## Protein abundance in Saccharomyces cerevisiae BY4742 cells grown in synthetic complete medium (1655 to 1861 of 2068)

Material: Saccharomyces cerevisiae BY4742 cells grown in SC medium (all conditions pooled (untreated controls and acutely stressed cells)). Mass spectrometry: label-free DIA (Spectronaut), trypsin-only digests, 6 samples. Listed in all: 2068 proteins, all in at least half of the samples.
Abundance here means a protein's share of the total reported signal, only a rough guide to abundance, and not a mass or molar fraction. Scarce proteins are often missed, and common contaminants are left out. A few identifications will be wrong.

| Gene name | Accession | Protein name | Abundance (ppm) |
| --- | --- | --- | --- |
| SRP102 | P36057 | Signal recognition particle receptor subunit beta | 6.5 |
| CUZ1 | P53899 | CDC48-associated ubiquitin-like/zinc finger protein 1 | 6.5 |
| POP2 | P39008 | Poly(A) ribonuclease POP2 | 6.5 |
| STE4 | P18851 | Guanine nucleotide-binding protein subunit beta | 6.5 |
| TRM7 | P38238 | tRNA (cytidine(32)/guanosine(34)-2'-O)-methyltransferase | 6.4 |
| UME1 | Q03010 | Transcriptional regulatory protein UME1 | 6.4 |
| RUB1 | Q03919 | NEDD8-like protein RUB1 | 6.4 |
| CBC2 | Q08920 | Nuclear cap-binding protein subunit 2 | 6.4 |
| ATO3 | Q12359 | Ammonia transport outward protein 3 | 6.4 |
| RPC34 | P32910 | DNA-directed RNA polymerase III subunit RPC6 | 6.3 |
| MRPL19 | P53875 | Large ribosomal subunit protein uL11m | 6.3 |
| PTM1 | P32857 | Membrane protein PTM1 | 6.3 |
| PLB1 | P39105 | Lysophospholipase 1 | 6.3 |
| ATX1 | P38636 | Copper chaperone ATX1 | 6.3 |
| MCY1 | P53206 | Putative mitochondrial cysteine synthase | 6.2 |
| PHO86 | P46956 | Inorganic phosphate transporter PHO86 | 6.2 |
| CDC9 | P04819 | DNA ligase 1 | 6.2 |
| RSA3 | Q05942 | Ribosome assembly protein 3 | 6.2 |
| MCM6 | P53091 | DNA replication licensing factor MCM6 | 6.2 |
| SEC22 | P22214 | Protein transport protein SEC22 | 6.2 |
| TVP18 | Q04767 | Golgi apparatus membrane protein TVP18 | 6.1 |
| RRP40 | Q08285 | Exosome complex component RRP40 | 6.1 |
| UBP2 | Q01476 | Ubiquitin carboxyl-terminal hydrolase 2 | 6.1 |
| RSN1 | Q03516 | Uncharacterized protein RSN1 | 6.1 |
| MAK3 | Q03503 | N-alpha-acetyltransferase 30 | 6.1 |
| DLD1 | P32891 | D-lactate dehydrogenase [cytochrome] 1, mitochondrial | 6.1 |
| TFA2 | P36145 | Transcription initiation factor IIE subunit beta | 6.1 |
| SPB1 | P25582 | 27S pre-rRNA (guanosine(2922)-2'-O)-methyltransferase | 6 |
| DPB4 | Q04603 | DNA polymerase epsilon subunit D | 6 |
| HEM12 | P32347 | Uroporphyrinogen decarboxylase | 6 |
| SEC12 | P11655 | Guanine nucleotide-exchange factor SEC12 | 6 |
| HOC1 | P47124 | Putative glycosyltransferase HOC1 | 5.9 |
| CET1 | O13297 | mRNA-capping enzyme subunit beta | 5.9 |
| CDC31 | P06704 | Cell division control protein 31 | 5.8 |
| PWP2 | P25635 | Periodic tryptophan protein 2 | 5.8 |
| PAM1 | P37304 | Protein PAM1 | 5.8 |
| CGI121 | Q03705 | EKC/KEOPS complex subunit CGI121 | 5.7 |
| YGR017W | P53210 | Uncharacterized protein YGR017W | 5.7 |
| YMR310C | Q04867 | Putative methyltransferase YMR310C | 5.7 |
| YGR266W | P53326 | Uncharacterized protein YGR266W | 5.7 |
| EHD3 | P28817 | Small ribosomal subunit protein mS47 | 5.7 |
| KEL1 | P38853 | Kelch repeat-containing protein 1 | 5.7 |
| UTP25 | P40498 | U3 small nucleolar RNA-associated protein 25 | 5.7 |
| SDH2 | P21801 | Succinate dehydrogenase [ubiquinone] iron-sulfur subunit, mitochondrial | 5.7 |
| YER134C | P40081 | Putative magnesium-dependent phosphatase YER134C | 5.7 |
| NGL2 | Q03264 | RNA exonuclease NGL2 | 5.7 |
| GCD14 | P46959 | tRNA (adenine(58)-N(1))-methyltransferase catalytic subunit TRM61 | 5.6 |
| CKA1 | P15790 | Casein kinase II subunit alpha | 5.6 |
| RSM25 | P40496 | Small ribosomal subunit protein mS23 | 5.6 |
| DET1 | Q99288 | Broad-range acid phosphatase DET1 | 5.6 |
| GSH1 | P32477 | Glutamate--cysteine ligase | 5.6 |
| SLM1 | P40485 | Phosphatidylinositol 4,5-bisphosphate-binding protein SLM1 | 5.6 |
| UBX4 | P54730 | UBX domain-containing protein 4 | 5.6 |
| ERG8 | P24521 | Phosphomevalonate kinase | 5.5 |
| CTF4 | Q01454 | DNA polymerase alpha-binding protein | 5.5 |
| LEC1 | Q06839 | PX domain-containing protein LEC1 | 5.5 |
| INM1 | P38710 | Inositol monophosphatase 1 | 5.5 |
| CHD1 | P32657 | Chromo domain-containing protein 1 | 5.5 |
| CMS1 | Q07897 | Protein CMS1 | 5.4 |
| KSP1 | P38691 | Serine/threonine-protein kinase KSP1 | 5.4 |
| AIM24 | P47127 | Altered inheritance of mitochondria protein 24, mitochondrial | 5.4 |
| HIS6 | P40545 | 1-(5-phosphoribosyl)-5-[(5-phosphoribosylamino)methylideneamino] imidazole-4-carboxamide isomerase | 5.4 |
| MSH6 | Q03834 | DNA mismatch repair protein MSH6 | 5.4 |
| SGT1 | Q08446 | Protein SGT1 | 5.4 |
| SLF1 | Q12034 | Protein SLF1 | 5.3 |
| FSH3 | Q99369 | Family of serine hydrolases 3 | 5.3 |
| SPC42 | P36094 | Spindle pole body component SPC42 | 5.3 |
| VTC3 | Q02725 | Vacuolar transporter chaperone 3 complex subunit 3 | 5.3 |
| CBP6 | P07253 | Cytochrome B pre-mRNA-processing protein 6 | 5.3 |
| CAF16 | P43569 | CCR4-associated factor 16 | 5.3 |
| SWH1 | P35845 | Oxysterol-binding protein homolog 1 | 5.3 |
| MTD1 | Q02046 | Methylenetetrahydrofolate dehydrogenase [NAD(+)] | 5.3 |
| TAF2 | P23255 | Transcription initiation factor TFIID subunit 2 | 5.2 |
| NUP49 | Q02199 | Nucleoporin NUP49/NSP49 | 5.2 |
| SFB2 | P53953 | SED5-binding protein 2 | 5.1 |
| TRL1 | P09880 | tRNA ligase | 5.1 |
| NOP8 | Q08287 | 60S ribosome subunit biogenesis protein NOP8 | 5.1 |
| PDS5 | Q04264 | Sister chromatid cohesion protein PDS5 | 5.1 |
| OTU2 | P38747 | OTU domain-containing protein 2 | 5.1 |
| ARP4 | P80428 | Actin-related protein 4 | 5.1 |
| ANT1 | Q06497 | Peroxisomal adenine nucleotide transporter 1 | 5 |
| TIM54 | P47045 | Mitochondrial import inner membrane translocase subunit TIM54 | 5 |
| NUP145 | P49687 | Nucleoporin NUP145 | 5 |
| UBX7 | P38349 | UBX domain-containing protein 7 | 5 |
| NDC1 | P32500 | Nucleoporin NDC1 | 5 |
| AUR1 | P36107 | Inositol phosphorylceramide synthase catalytic subunit AUR1 | 5 |
| SOL1 | P50278 | 6-phosphogluconolactonase-like protein 1 | 5 |
| DEG1 | P31115 | tRNA pseudouridine(38/39) synthase | 5 |
| HRB1 | P38922 | Serine/arginine (SR)-type shuttling mRNA binding protein HRB1 | 4.9 |
| NUP192 | P47054 | Nucleoporin NUP192 | 4.9 |
| SKI6 | P46948 | Exosome complex component SKI6 | 4.9 |
| RAD27 | P26793 | Flap endonuclease 1 | 4.9 |
| SKI2 | P35207 | Antiviral helicase SKI2 | 4.9 |
| DYN2 | Q02647 | Dynein light chain 1, cytoplasmic | 4.9 |
| TCD1 | P38756 | tRNA threonylcarbamoyladenosine dehydratase 1 | 4.9 |
| VPS35 | P34110 | Vacuolar protein sorting-associated protein 35 | 4.9 |
| DAP1 | Q12091 | Damage response protein 1 | 4.9 |
| OM14 | P38325 | Mitochondrial outer membrane protein OM14 | 4.9 |
| CBP3 | P21560 | Protein CBP3, mitochondrial | 4.9 |
| BUD27 | P43573 | Bud site selection protein 27 | 4.8 |
| RPL22B | P56628 | Large ribosomal subunit protein eL22B | 4.8 |
| ORM1 | P53224 | Protein ORM1 | 4.8 |
| NDI1 | P32340 | Rotenone-insensitive NADH-ubiquinone oxidoreductase, mitochondrial | 4.8 |
| LCB4 | Q12246 | Sphingoid long chain base kinase 4 | 4.8 |
| RRT14 | P40470 | Regulator of rDNA transcription protein 14 | 4.7 |
| KEX1 | P09620 | Pheromone-processing carboxypeptidase KEX1 | 4.7 |
| MSN4 | P33749 | Zinc finger protein MSN4 | 4.6 |
| SQT1 | P35184 | Ribosome assembly protein SQT1 | 4.6 |
| YMC1 | P32331 | Mitochondrial glycine transporter YMC1 | 4.6 |
| ERG28 | P40030 | Ergosterol biosynthetic protein 28 | 4.6 |
| DCP1 | Q12517 | mRNA-decapping enzyme subunit 1 | 4.6 |
| FIS1 | P40515 | Mitochondrial fission 1 protein | 4.5 |
| OSM1 | P21375 | Fumarate reductase 2 | 4.5 |
| PET10 | P36139 | Protein PET10 | 4.5 |
| RSM19 | P53733 | Small ribosomal subunit protein uS19m | 4.5 |
| MIC26 | P50087 | MICOS subunit MIC26 | 4.5 |
| FAT1 | P38225 | Very long-chain fatty acid transport protein | 4.5 |
| SEC11 | P15367 | Signal peptidase complex catalytic subunit SEC11 | 4.5 |
| ELO1 | P39540 | Fatty acid elongase 1 | 4.4 |
| YDR222W | Q04925 | SVF1-like protein YDR222W | 4.4 |
| FIP1 | P45976 | Pre-mRNA polyadenylation factor FIP1 | 4.4 |
| VAN1 | P23642 | Mannan polymerase I complex VAN1 subunit | 4.4 |
| YHR138C | P38841 | Uncharacterized protein YHR138C | 4.4 |
| PBA1 | Q05778 | Proteasome chaperone 1 | 4.4 |
| IMG2 | P25642 | Large ribosomal subunit protein mL49 | 4.4 |
| YGL082W | P53155 | Uncharacterized protein YGL082W | 4.3 |
| FET5 | P43561 | Iron transport multicopper oxidase FET5 | 4.3 |
| VAM7 | P32912 | Vacuolar morphogenesis protein 7 | 4.3 |
| MRPS9 | P38120 | Small ribosomal subunit protein uS9m | 4.3 |
| HPM1 | P40481 | Histidine protein methyltransferase 1 | 4.3 |
| YTA12 | P40341 | Mitochondrial inner membrane m-AAA protease component YTA12 | 4.2 |
| YMR196W | Q04336 | Uncharacterized protein YMR196W | 4.2 |
| SMM1 | P53720 | tRNA-dihydrouridine(20) synthase [NAD(P)+] | 4.2 |
| UBC7 | Q02159 | Ubiquitin-conjugating enzyme E2 7 | 4.2 |
| MDM20 | Q12387 | N-terminal acetyltransferase B complex subunit MDM20 | 4.1 |
| UFD4 | P33202 | Ubiquitin fusion degradation protein 4 | 4.1 |
| DJP1 | P40564 | DnaJ-like protein 1 | 4.1 |
| NPY1 | P53164 | NAD-capped RNA hydrolase NPY1 | 4.1 |
| DOP1 | Q03921 | Protein DOP1 | 4.1 |
| SMY2 | P32909 | Protein SMY2 | 4.1 |
| HRT1 | Q08273 | RING-box protein HRT1 | 4.1 |
| ARP9 | Q05123 | Actin-like protein ARP9 | 4.1 |
| MRPL50 | P53724 | Large ribosomal subunit protein bL9m | 4.1 |
| VOA1 | P53262 | V0 assembly protein 1 | 4.1 |
| CHS1 | P08004 | Chitin synthase 1 | 4 |
| GCG1 | P32656 | Glutathione-specific gamma-glutamylcyclotransferase | 4 |
| FOL1 | P53848 | Folic acid synthesis protein FOL1 | 4 |
| ADP1 | P25371 | Probable ATP-dependent permease | 4 |
| PTI1 | P39927 | Protein PTI1 | 4 |
| RSC9 | Q03124 | Chromatin structure-remodeling complex subunit RSC9 | 4 |
| RRP43 | P25359 | Exosome complex component RRP43 | 4 |
| LOS1 | P33418 | Exportin-T | 3.9 |
| YNL040W | P53960 | Putative alanyl-tRNA editing protein alaX | 3.9 |
| RBD2 | Q12270 | Rhomboid-type serine protease 2 | 3.9 |
| BNI5 | P53890 | Bud neck protein 5 | 3.9 |
| GRX4 | P32642 | Monothiol glutaredoxin-4 | 3.9 |
| MUP1 | P50276 | High-affinity methionine permease | 3.9 |
| TFG2 | P41896 | Transcription initiation factor IIF subunit beta | 3.9 |
| HMG2 | P12684 | 3-hydroxy-3-methylglutaryl-coenzyme A reductase 2 | 3.8 |
| BIO2 | P32451 | Biotin synthase, mitochondrial | 3.8 |
| MOT1 | P32333 | TATA-binding protein-associated factor MOT1 | 3.8 |
| SUR7 | P54003 | Protein SUR7 | 3.8 |
| AIM41 | Q12032 | Altered inheritance of mitochondria protein 41, mitochondrial | 3.8 |
| STU2 | P46675 | Protein STU2 | 3.8 |
| IES4 | Q08561 | Ino eighty subunit 4 | 3.8 |
| GAA1 | P39012 | GPI transamidase component GAA1 | 3.8 |
| UBA4 | P38820 | Adenylyltransferase and sulfurtransferase UBA4 | 3.7 |
| OSH3 | P38713 | Oxysterol-binding protein homolog 3 | 3.7 |
| APL2 | P36000 | AP-1 complex subunit beta-1 | 3.7 |
| UBP10 | P53874 | Ubiquitin carboxyl-terminal hydrolase 10 | 3.7 |
| PRM15 | Q03262 | Phosphoribomutase | 3.7 |
| VTS1 | Q08831 | RNA-binding protein VTS1 | 3.7 |
| MSC3 | Q05812 | Meiotic sister-chromatid recombination protein 3 | 3.7 |
| OM45 | P16547 | Mitochondrial outer membrane protein OM45 | 3.7 |
| FUS3 | P16892 | Mitogen-activated protein kinase FUS3 | 3.7 |
| CTR1 | P49573 | Copper transport protein CTR1 | 3.7 |
| LTO1 | P53846 | Protein LTO1 | 3.7 |
| ENT1 | Q12518 | Epsin-1 | 3.7 |
| FKH1 | P40466 | Fork head protein homolog 1 | 3.7 |
| POL1 | P13382 | DNA polymerase alpha catalytic subunit A | 3.7 |
| SWD2 | P36104 | COMPASS component SWD2 | 3.7 |
| MRP7 | P12687 | Large ribosomal subunit protein bL27m | 3.7 |
| ACF2 | Q12168 | Glucan endo-1,3-beta-D-glucosidase 2 | 3.6 |
| EXG2 | P52911 | Glucan 1,3-beta-glucosidase 2 | 3.6 |
| MAM3 | Q12296 | Protein MAM3 | 3.6 |
| CCA1 | P21269 | CCA tRNA nucleotidyltransferase, mitochondrial | 3.6 |
| FAR8 | Q05040 | Factor arrest protein 8 | 3.6 |
| AIM21 | P40563 | Altered inheritance of mitochondria protein 21 | 3.6 |
| SIL1 | Q08199 | Nucleotide exchange factor SIL1 | 3.6 |
| HST2 | P53686 | NAD-dependent protein deacetylase HST2 | 3.6 |
| YER152C | P10356 | Uncharacterized protein YER152C | 3.5 |
| CDC34 | P14682 | Ubiquitin-conjugating enzyme E2-34 kDa | 3.5 |
| YPS1 | P32329 | Aspartic proteinase 3 | 3.5 |
| RAI1 | P53063 | Decapping nuclease RAI1 | 3.5 |
| COQ1 | P18900 | Hexaprenyl pyrophosphate synthase, mitochondrial | 3.4 |
| MRPS17 | Q03246 | Small ribosomal subunit protein uS17m | 3.4 |
| MRPS12 | P53732 | Small ribosomal subunit protein uS12m | 3.4 |
| BOL1 | Q3E793 | BolA-like protein 1 | 3.4 |
| TPO4 | Q12256 | Polyamine transporter 4 | 3.4 |
| MCM2 | P29469 | DNA replication licensing factor MCM2 | 3.4 |
| TYW3 | P53177 | tRNA wybutosine-synthesizing protein 3 | 3.4 |
| TIM21 | P53220 | Mitochondrial import inner membrane translocase subunit TIM21 | 3.4 |
| RPD3 | P32561 | Histone deacetylase RPD3 | 3.4 |
| YDR476C | Q03362 | Uncharacterized protein YDR476C | 3.3 |
| MHP1 | P43638 | MAP-homologous protein 1 | 3.3 |
| ALG2 | P43636 | Alpha-1,3/1,6-mannosyltransferase ALG2 | 3.3 |
| FCF1 | Q05498 | rRNA-processing protein FCF1 | 3.3 |